== FGF2 (Fibroblast growth factor 2) in Bos taurus ==

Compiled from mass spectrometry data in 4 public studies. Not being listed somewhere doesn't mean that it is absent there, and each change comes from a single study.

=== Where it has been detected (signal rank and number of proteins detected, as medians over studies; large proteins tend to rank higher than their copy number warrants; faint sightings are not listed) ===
• myoblasts  rank 780 of 4800 (1 study)
• submandibular gland  rank 1500 of 3100 (1 study)
• arcuate nucleus  rank 2400 of 4300 (1 study)
• anterior pituitary  rank 2500 of 3800 (1 study)

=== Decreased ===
• conventional differentiation medium vs undifferentiated myoblasts in myoblast medium [primary bovine myoblast lines derived from skeletal muscle and expanded in culture]: 1.8-fold (n=2)